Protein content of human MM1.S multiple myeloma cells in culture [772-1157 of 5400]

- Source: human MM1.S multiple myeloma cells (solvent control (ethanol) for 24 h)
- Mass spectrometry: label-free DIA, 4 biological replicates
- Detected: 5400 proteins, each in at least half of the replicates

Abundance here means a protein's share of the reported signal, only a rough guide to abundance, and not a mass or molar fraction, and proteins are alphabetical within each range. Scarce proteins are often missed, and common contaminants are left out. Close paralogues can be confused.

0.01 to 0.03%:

| symbol | protein |
| --- | --- |
| ABCF1 | ATP-binding cassette sub-family F member 1 |
| ABCF2 | ATP-binding cassette sub-family F member 2 |
| ACAA2 | 3-ketoacyl-CoA thiolase, mitochondrial |
| ACADVL | Very long-chain specific acyl-CoA dehydrogenase, mitochondrial |
| ACAT2 | Acetyl-CoA acetyltransferase, cytosolic |
| ACTL6A | Actin-like protein 6A |
| ACTR1B/ACTR1A | Beta-centractin |
| ADA | Adenosine deaminase |
| AFG2A | ATPase family gene 2 protein homolog A |
| AGO1 | Protein argonaute-1 |
| AHNAK | Neuroblast differentiation-associated protein AHNAK |
| AIMP2 | Aminoacyl tRNA synthase complex-interacting multifunctional protein 2 |
| AKR7A2 | Aflatoxin B1 aldehyde reductase member 2 |
| ANXA7 | Annexin A7 |
| AP1B1 | AP-1 complex subunit beta-1 |
| APMAP | Adipocyte plasma membrane-associated protein |
| APOO | MICOS complex subunit MIC26 |
| ARCN1 | Coatomer subunit delta |
| ARL3 | ADP-ribosylation factor-like protein 3 |
| ARL6IP5 | PRA1 family protein 3 |
| ARL8B | ADP-ribosylation factor-like protein 8B |
| ATAD3B/ATAD3A | ATPase family AAA domain-containing protein 3B |
| ATP13A1 | Endoplasmic reticulum transmembrane helix translocase |
| ATP2A2 | Sarcoplasmic/endoplasmic reticulum calcium ATPase 2 |
| ATP2A3 | Sarcoplasmic/endoplasmic reticulum calcium ATPase 3 |
| ATP5F1E/ATP5F1EP2 | ATP synthase F(1) complex subunit epsilon, mitochondrial |
| ATP5IF1 | ATPase inhibitor, mitochondrial |
| ATP6V0D1 | V-type proton ATPase subunit d 1 |
| ATP6V1H | V-type proton ATPase subunit H |
| BAG6 | Large proline-rich protein BAG6 |
| BASP1 | Brain acid soluble protein 1 |
| BCAP31 | B-cell receptor-associated protein 31 |
| BCL2L11 | Bcl-2-like protein 11 |
| BST2 | Bone marrow stromal antigen 2 |
| BUB3 | Mitotic checkpoint protein BUB3 |
| BUD23 | 18S rRNA (guanine-N(7))-methyltransferase |
| CAD | Multifunctional protein CAD |
| CAPNS1 | Calpain small subunit 1 |
| CAPZA2 | F-actin-capping protein subunit alpha-2 |
| CBFB | Core-binding factor subunit beta |
| CCAR2 | Cell cycle and apoptosis regulator protein 2 |
| CCDC86 | Coiled-coil domain-containing protein 86 |
| CD47 | Leukocyte surface antigen CD47 |
| CDC26 | Anaphase-promoting complex subunit CDC26 |
| CDK1 | Cyclin-dependent kinase 1 |
| CHCHD3 | MICOS complex subunit MIC19 |
| CIRBP | Cold-inducible RNA-binding protein |
| CISD1 | CDGSH iron-sulfur domain-containing protein 1 |
| CLIC4 | Chloride intracellular channel protein 4 |
| CLPX | ATP-dependent clpX-like chaperone, mitochondrial |
| CLTB | Clathrin light chain B |
| CNPY2 | Protein canopy homolog 2 |
| COPB2 | Coatomer subunit beta' |
| COPS8 | COP9 signalosome complex subunit 8 |
| CPNE1 | Copine-1 |
| CPOX | Oxygen-dependent coproporphyrinogen-III oxidase, mitochondrial |
| CPSF6 | Cleavage and polyadenylation specificity factor subunit 6 |
| CPSF7 | Cleavage and polyadenylation specificity factor subunit 7 |
| CRYBB1 | Beta-crystallin B1 |
| CSRP1 | Cysteine and glycine-rich protein 1 |
| CTSB | Cathepsin B |
| CYB5R1 | NADH-cytochrome b5 reductase 1 |
| CYB5R3 | NADH-cytochrome b5 reductase 3 |
| CYRIB | CYFIP-related Rac1 interactor B |
| CYTH1 | Cytohesin-1 |
| DARS1 | Aspartate--tRNA ligase, cytoplasmic |
| DBNL | Drebrin-like protein |
| DCK | Deoxycytidine kinase |
| DCXR | L-xylulose reductase |
| DDB1 | DNA damage-binding protein 1 |
| DDI2 | Protein DDI1 homolog 2 |
| DDX1 | ATP-dependent RNA helicase DDX1 |
| DECR1 | 2,4-dienoyl-CoA reductase [(3E)-enoyl-CoA-producing], mitochondrial |
| DEPTOR | DEP domain-containing mTOR-interacting protein |
| DIAPH1 | Protein diaphanous homolog 1 |
| DKC1 | H/ACA ribonucleoprotein complex subunit DKC1 |
| DLAT | Dihydrolipoyllysine-residue acetyltransferase component of pyruvate dehydrogenase complex, mitochondrial |
| DLST | Dihydrolipoyllysine-residue succinyltransferase component of 2-oxoglutarate dehydrogenase complex, mitochondrial |
| DNAJA3 | DnaJ homolog subfamily A member 3, mitochondrial |
| DNAJC8 | DnaJ homolog subfamily C member 8 |
| DNAJC9 | DnaJ homolog subfamily C member 9 |
| DNASE2 | Deoxyribonuclease-2-alpha |
| DNM1L | Dynamin-1-like protein |
| DNM2 | Dynamin-2 |
| DOCK10 | Dedicator of cytokinesis protein 10 |
| DPP3 | Dipeptidyl peptidase 3 |
| DR1 | Protein Dr1 |
| DRG1 | Developmentally-regulated GTP-binding protein 1 |
| DSG2 | Desmoglein-2 |
| DSTN | Destrin |
| ECHS1 | Enoyl-CoA hydratase, mitochondrial |
| EIF2S2 | Eukaryotic translation initiation factor 2 subunit 2 |
| EIF3B | Eukaryotic translation initiation factor 3 subunit B |
| EIF3D | Eukaryotic translation initiation factor 3 subunit D |
| EIF3E | Eukaryotic translation initiation factor 3 subunit E |
| EIF3F | Eukaryotic translation initiation factor 3 subunit F |
| EIF3G | Eukaryotic translation initiation factor 3 subunit G |
| EIF3H | Eukaryotic translation initiation factor 3 subunit H |
| EIF4A2 | Eukaryotic initiation factor 4A-II |
| EIF4A3 | Eukaryotic initiation factor 4A-III |
| EIF4E | Eukaryotic translation initiation factor 4E |
| EIF4G2 | Eukaryotic translation initiation factor 4 gamma 2 |
| EIF5 | Eukaryotic translation initiation factor 5 |
| ELMO1 | Engulfment and cell motility protein 1 |
| ENSA | Alpha-endosulfine |
| EPHX1 | Epoxide hydrolase 1 |
| ERO1A | ERO1-like protein alpha |
| ETFDH | Electron transfer flavoprotein-ubiquinone oxidoreductase, mitochondrial |
| ETHE1 | Persulfide dioxygenase ETHE1, mitochondrial |
| EWSR1 | RNA-binding protein EWS |
| FARSA | Phenylalanine--tRNA ligase alpha subunit |
| FKBP11 | Peptidyl-prolyl cis-trans isomerase FKBP11 |
| FXR1 | RNA-binding protein FXR1 |
| GCN1 | Stalled ribosome sensor GCN1 |
| GLOD4 | Glyoxalase domain-containing protein 4 |
| GLRX | Glutaredoxin-1 |
| GNB2 | Guanine nucleotide-binding protein G(I)/G(S)/G(T) subunit beta-2 |
| GNL3 | Guanine nucleotide-binding protein-like 3 |
| GNS | N-acetylglucosamine-6-sulfatase |
| GPAA1 | GPI-anchor transamidase component GPAA1 |
| GRPEL1 | GrpE protein homolog 1, mitochondrial |
| H2BC11/H2BC17/H2BC3/… | Histone H2B type 1-J |
| HAT1 | Histone acetyltransferase type B catalytic subunit |
| HDLBP | Vigilin |
| HMGB3 | High mobility group protein B3 |
| HMGN5 | High mobility group nucleosome-binding domain-containing protein 5 |
| HMOX2 | Heme oxygenase 2 |
| HNRNPA0 | Heterogeneous nuclear ribonucleoprotein A0 |
| HNRNPH3 | Heterogeneous nuclear ribonucleoprotein H3 |
| HNRNPUL1 | Heterogeneous nuclear ribonucleoprotein U-like protein 1 |
| HS1BP3 | HCLS1-binding protein 3 |
| IFI16 | Gamma-interferon-inducible protein 16 |
| INCENP | Inner centromere protein |
| IPO9 | Importin-9 |
| ISG20 | Interferon-stimulated gene 20 kDa protein |
| JPT1 | Jupiter microtubule associated homolog 1 |
| JPT2 | Jupiter microtubule associated homolog 2 |
| KMT2C | Histone-lysine N-methyltransferase 2C |
| KPNA2 | Importin subunit alpha-1 |
| LMAN1 | Protein ERGIC-53 |
| LSM2 | U6 snRNA-associated Sm-like protein LSm2 |
| LSM4 | U6 snRNA-associated Sm-like protein LSm4 |
| LSM8 | U6 snRNA-associated Sm-like protein LSm8 |
| LUC7L/LUC7L2 | Putative RNA-binding protein Luc7-like 1 |
| MANF | Mesencephalic astrocyte-derived neurotrophic factor |
| MAPRE1 | Microtubule-associated protein RP/EB family member 1 |
| MKI67 | Proliferation marker protein Ki-67 |
| MRE11 | Double-strand break repair protein MRE11 |
| MRPL13 | Large ribosomal subunit protein uL13m |
| MRPL17 | Large ribosomal subunit protein bL17m |
| MRPL18 | Large ribosomal subunit protein uL18m |
| MRPL23 | Large ribosomal subunit protein uL23m |
| MRPL3 | Large ribosomal subunit protein uL3m |
| MRPL41 | Large ribosomal subunit protein mL41 |
| MRPL46 | Large ribosomal subunit protein mL46 |
| MRPL58 | Large ribosomal subunit protein mL62 |
| MRPS28 | Small ribosomal subunit protein bS1m |
| MSH6 | DNA mismatch repair protein Msh6 |
| MT-CO2 | Cytochrome c oxidase subunit 2 |
| MYCBP | c-Myc-binding protein |
| MYO6 | Unconventional myosin-VI |
| NAT10 | RNA cytidine acetyltransferase |
| NDUFA10 | NADH dehydrogenase [ubiquinone] 1 alpha subcomplex subunit 10, mitochondrial |
| NDUFA4 | Cytochrome c oxidase subunit NDUFA4 |
| NDUFA6 | NADH dehydrogenase [ubiquinone] 1 alpha subcomplex subunit 6 |
| NDUFAF3 | NADH dehydrogenase [ubiquinone] 1 alpha subcomplex assembly factor 3 |
| NDUFAF4 | NADH dehydrogenase [ubiquinone] 1 alpha subcomplex assembly factor 4 |
| NDUFB11 | NADH dehydrogenase [ubiquinone] 1 beta subcomplex subunit 11, mitochondrial |
| NDUFS7 | NADH dehydrogenase [ubiquinone] iron-sulfur protein 7, mitochondrial |
| NECAP2 | Adaptin ear-binding coat-associated protein 2 |
| NIPSNAP2 | Protein NipSnap homolog 2 |
| NKRF | NF-kappa-B-repressing factor |
| NOLC1 | Nucleolar and coiled-body phosphoprotein 1 |
| NOMO1 | BOS complex subunit NOMO1 |
| NOP16 | Nucleolar protein 16 |
| NPEPPS | Puromycin-sensitive aminopeptidase |
| NPM3 | Nucleoplasmin-3 |
| NSDHL | Sterol-4-alpha-carboxylate 3-dehydrogenase, decarboxylating |
| NSF | Vesicle-fusing ATPase |
| NSUN2 | RNA cytosine C(5)-methyltransferase NSUN2 |
| NTMT1 | N-terminal Xaa-Pro-Lys N-methyltransferase 1 |
| NUMA1 | Nuclear mitotic apparatus protein 1 |
| NUP153 | Nuclear pore complex protein Nup153 |
| NUP50 | Nuclear pore complex protein Nup50 |
| OAT | Ornithine aminotransferase, mitochondrial |
| OGDH | 2-oxoglutarate dehydrogenase complex component E1 |
| OXCT1 | Succinyl-CoA:3-ketoacid coenzyme A transferase 1, mitochondrial |
| PAFAH1B2 | Platelet-activating factor acetylhydrolase IB subunit alpha2 |
| PAK2 | Serine/threonine-protein kinase PAK 2 |
| PALM2AKAP2 | PALM2-AKAP2 fusion protein |
| PCNP | PEST proteolytic signal-containing nuclear protein |
| PDK1 | [Pyruvate dehydrogenase (acetyl-transferring)] kinase isozyme 1, mitochondrial |
| PEA15 | Astrocytic phosphoprotein PEA-15 |
| PFAS | Phosphoribosylformylglycinamidine synthase |
| PFDN5 | Prefoldin subunit 5 |
| PGP | Glycerol-3-phosphate phosphatase |
| PGRMC1 | Membrane-associated progesterone receptor component 1 |
| PLIN3 | Perilipin-3 |
| PM20D2 | Xaa-Arg dipeptidase |
| PNPT1 | Polyribonucleotide nucleotidyltransferase 1, mitochondrial |
| POR | NADPH--cytochrome P450 reductase |
| PPAT | Amidophosphoribosyltransferase |
| PPIF | Peptidyl-prolyl cis-trans isomerase F, mitochondrial |
| PPM1G | Protein phosphatase 1G |
| PPP1CB | Serine/threonine-protein phosphatase PP1-beta catalytic subunit |
| PPP1R14B | Protein phosphatase 1 regulatory subunit 14B |
| PPP2CA | Serine/threonine-protein phosphatase 2A catalytic subunit alpha isoform |
| PPP2CB/PPP2CA | Serine/threonine-protein phosphatase 2A catalytic subunit beta isoform |
| PREB | Guanine nucleotide-exchange factor SEC12 |
| PRKAR1A | cAMP-dependent protein kinase type I-alpha regulatory subunit |
| PRKAR2A | cAMP-dependent protein kinase type II-alpha regulatory subunit |
| PRPF6 | Pre-mRNA-processing factor 6 |
| PRPF8 | Pre-mRNA-processing-splicing factor 8 |
| PSAP | Prosaposin |
| PSMB1 | Proteasome subunit beta type-1 |
| PSMB2 | Proteasome subunit beta type-2 |
| PSMC1 | 26S proteasome regulatory subunit 4 |
| PSMC5 | 26S proteasome regulatory subunit 8 |
| PSMC6 | 26S proteasome regulatory subunit 10B |
| PSMD1 | 26S proteasome non-ATPase regulatory subunit 1 |
| PSMD4 | 26S proteasome non-ATPase regulatory subunit 4 |
| PSMD5 | 26S proteasome non-ATPase regulatory subunit 5 |
| PSME3 | Proteasome activator complex subunit 3 |
| PSPC1 | Paraspeckle component 1 |
| PTBP2 | Polypyrimidine tract-binding protein 2 |
| QDPR | Dihydropteridine reductase |
| RAB10 | Ras-related protein Rab-10 |
| RAB18 | Ras-related protein Rab-18 |
| RAB21 | Ras-related protein Rab-21 |
| RAB2A | Ras-related protein Rab-2A |
| RAB5C | Ras-related protein Rab-5C |
| RABL6 | Rab-like protein 6 |
| RAD21 | Double-strand-break repair protein rad21 homolog |
| RAE1 | mRNA export factor RAE1 |
| RANGAP1 | Ran GTPase-activating protein 1 |
| RASSF5 | Ras association domain-containing protein 5 |
| RBBP7 | Histone-binding protein RBBP7 |
| RBM14 | RNA-binding protein 14 |
| REEP5 | Receptor expression-enhancing protein 5 |
| RFC4 | Replication factor C subunit 4 |
| RHOT2 | Mitochondrial Rho GTPase 2 |
| RNASEH2A | Ribonuclease H2 subunit A |
| RO60 | RNA-binding protein RO60 |
| RPA2 | Replication protein A 32 kDa subunit |
| RPL37A | Large ribosomal subunit protein eL43 |
| RPN2 | Dolichyl-diphosphooligosaccharide--protein glycosyltransferase subunit 2 |
| RPS10 | Small ribosomal subunit protein eS10 |
| RRP1 | Ribosomal RNA processing protein 1 homolog A |
| RTRAF | RNA transcription, translation and transport factor protein |
| RUNX2 | Runt-related transcription factor 2 |
| SARS1 | Serine--tRNA ligase, cytoplasmic |
| SASH3 | SAM and SH3 domain-containing protein 3 |
| SCAMP3 | Secretory carrier-associated membrane protein 3 |
| SCO1 | Protein SCO1 homolog, mitochondrial |
| SCPEP1 | Retinoid-inducible serine carboxypeptidase |
| SEC11C | Signal peptidase complex catalytic subunit SEC11C |
| SEC23IP | SEC23-interacting protein |
| SEC24C | Protein transport protein Sec24C |
| SEPTIN6 | Septin-6 |
| SEPTIN7 | Septin-7 |
| SH3GLB2 | Endophilin-B2 |
| SLC3A2 | Amino acid transporter heavy chain SLC3A2 |
| SMARCA4 | SWI/SNF-related matrix-associated actin-dependent regulator of chromatin subfamily A member 4 |
| SMARCB1 | SWI/SNF-related matrix-associated actin-dependent regulator of chromatin subfamily B member 1 |
| SMC1A | Structural maintenance of chromosomes protein 1A |
| SMC2 | Structural maintenance of chromosomes protein 2 |
| SMC3 | Structural maintenance of chromosomes protein 3 |
| SMC4 | Structural maintenance of chromosomes protein 4 |
| SMCHD1 | Structural maintenance of chromosomes flexible hinge domain-containing protein 1 |
| SNRNP70 | U1 small nuclear ribonucleoprotein 70 kDa |
| SNRPB2 | U2 small nuclear ribonucleoprotein B'' |
| SNX2 | Sorting nexin-2 |
| SNX3 | Sorting nexin-3 |
| SNX5 | Sorting nexin-5 |
| SPTBN2/SPTB/SPTBN1 | Spectrin beta chain, non-erythrocytic 2 |
| SQSTM1 | Sequestosome-1 |
| SRSF4 | Serine/arginine-rich splicing factor 4 |
| SRSF5 | Serine/arginine-rich splicing factor 5 |
| SRSF9 | Serine/arginine-rich splicing factor 9 |
| STK25/STK26/STK24 | Serine/threonine-protein kinase 25 |
| STK4 | Serine/threonine-protein kinase 4 |
| STOML2 | Stomatin-like protein 2, mitochondrial |
| STRAP | Serine-threonine kinase receptor-associated protein |
| STT3A | Dolichyl-diphosphooligosaccharide--protein glycosyltransferase subunit STT3A |
| STX7 | Syntaxin-7 |
| SUGP2 | SURP and G-patch domain-containing protein 2 |
| SVIP | Small VCP/p97-interacting protein |
| SYNE3 | Nesprin-3 |
| TBCB | Tubulin-folding cofactor B |
| TCEA1 | Transcription elongation factor A protein 1 |
| TCERG1 | Transcription elongation regulator 1 |
| TCOF1 | Treacle protein |
| TES | Testin |
| TFAM | Transcription factor A, mitochondrial |
| THYN1 | Thymocyte nuclear protein 1 |
| TIAL1 | Nucleolysin TIAR |
| TIMM44 | Mitochondrial import inner membrane translocase subunit TIM44 |
| TMPO | Lamina-associated polypeptide 2, isoform alpha |
| TNS3 | Tensin-3 |
| TOMM40 | Mitochondrial import receptor subunit TOM40 homolog |
| TOMM70 | Mitochondrial import receptor subunit TOM70 |
| TOP2A | DNA topoisomerase 2-alpha |
| TPP1 | Tripeptidyl-peptidase 1 |
| TRA2A | Transformer-2 protein homolog alpha |
| TRIM25 | E3 ubiquitin/ISG15 ligase TRIM25 |
| TRMT10C | tRNA methyltransferase 10 homolog C |
| TSFM | Elongation factor Ts, mitochondrial |
| TUBG1 | Tubulin gamma-1 chain |
| TWF2 | Twinfilin-2 |
| TXNDC17 | Thioredoxin domain-containing protein 17 |
| UBA2 | SUMO-activating enzyme subunit 2 |
| UBA6 | Ubiquitin-like modifier-activating enzyme 6 |
| UBE2V1 | Ubiquitin-conjugating enzyme E2 variant 1 |
| UCHL5 | Ubiquitin carboxyl-terminal hydrolase isozyme L5 |
| UFL1 | E3 UFM1-protein ligase 1 |
| UGGT1 | UDP-glucose:glycoprotein glucosyltransferase 1 |
| UMPS | Uridine 5'-monophosphate synthase |
| UNC45A | Protein unc-45 homolog A |
| UPF1 | Regulator of nonsense transcripts 1 |
| UQCRC2 | Cytochrome b-c1 complex subunit 2, mitochondrial |
| USO1 | General vesicular transport factor p115 |
| USP14 | Ubiquitin carboxyl-terminal hydrolase 14 |
| VAV1 | Proto-oncogene vav |
| VPS26A | Vacuolar protein sorting-associated protein 26A |
| VPS4B | Vacuolar protein sorting-associated protein 4B |
| WARS1 | Tryptophan--tRNA ligase, cytoplasmic |
| WASF2 | Actin-binding protein WASF2 |
| YBX3/YBX1 | Y-box-binding protein 3 |

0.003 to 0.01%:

| gene | protein name |
| --- | --- |
| ABCE1 | ATP-binding cassette sub-family E member 1 |
| ABI1 | Abl interactor 1 |
| AP1S2 | AP-1 complex subunit sigma-2 |
| BLMH | Bleomycin hydrolase |
| CARS1 | Cysteine--tRNA ligase, cytoplasmic |
| CDC5L | Cell division cycle 5-like protein |
| CDK5RAP3 | CDK5 regulatory subunit-associated protein 3 |
| CEP250 | Centrosome-associated protein CEP250 |
| CHD4 | Chromodomain-helicase-DNA-binding protein 4 |
| COX17 | Cytochrome c oxidase copper chaperone |
| CSK | Tyrosine-protein kinase CSK |
| CSTF2 | Cleavage stimulation factor subunit 2 |
| CTBP1 | C-terminal-binding protein 1 |
| DDRGK1 | DDRGK domain-containing protein 1 |
| DDX47 | Probable ATP-dependent RNA helicase DDX47 |
| DPM1 | Dolichol-phosphate mannosyltransferase subunit 1 |
| EHD4 | EH domain-containing protein 4 |
| ELOB | Elongin-B |
| FAM120A | Constitutive coactivator of PPAR-gamma-like protein 1 |
| FAM50A | Protein FAM50A |
| FTSJ3 | pre-rRNA 2'-O-ribose RNA methyltransferase FTSJ3 |
| GALK1 | Galactokinase |
| GFUS | GDP-L-fucose synthase |
| GRK2 | Beta-adrenergic receptor kinase 1 |
| HLA-B | HLA class I histocompatibility antigen, B alpha chain |
| HTRA2 | Serine protease HTRA2, mitochondrial |
| IMPDH1 | Inosine-5'-monophosphate dehydrogenase 1 |
| ISOC1 | Isochorismatase domain-containing protein 1 |
| ITSN2 | Intersectin-2 |
| MRPL16 | Large ribosomal subunit protein uL16m |
| MRPL45 | Large ribosomal subunit protein mL45 |
| NCAPH | Condensin complex subunit 2 |
| NCKAP1L | Nck-associated protein 1-like |
| NDUFS5 | NADH dehydrogenase [ubiquinone] iron-sulfur protein 5 |
| NEU1 | Sialidase-1 |
| NUP210 | Nuclear pore membrane glycoprotein 210 |
| OGA | Protein O-GlcNAcase |
| PAPSS1 | Bifunctional 3'-phosphoadenosine 5'-phosphosulfate synthase 1 |
| PFKM | ATP-dependent 6-phosphofructokinase, muscle type |
| PGM1 | Phosphoglucomutase-1 |
| PITPNB | Phosphatidylinositol transfer protein beta isoform |
| PMPCB | Mitochondrial-processing peptidase subunit beta |
| PPP1CA | Serine/threonine-protein phosphatase PP1-alpha catalytic subunit |
| PTPA | Serine/threonine-protein phosphatase 2A activator |
| PYCR2 | Pyrroline-5-carboxylate reductase 2 |
| RBM34 | RNA-binding protein 34 |
| SAFB2 | Scaffold attachment factor B2 |
| SEC62 | Translocation protein SEC62 |
| SUMF2 | Inactive C-alpha-formylglycine-generating enzyme 2 |
| SYNGR2 | Synaptogyrin-2 |
| TAF15 | TATA-binding protein-associated factor 2N |
| TARDBP | TAR DNA-binding protein 43 |
| TSR1 | Pre-rRNA-processing protein TSR1 homolog |
| UBQLN1 | Ubiquilin-1 |
| UBXN1 | UBX domain-containing protein 1 |
| VPS35 | Vacuolar protein sorting-associated protein 35 |
| VPS4A | Vacuolar protein sorting-associated protein 4A |
| XPO1 | Exportin-1 |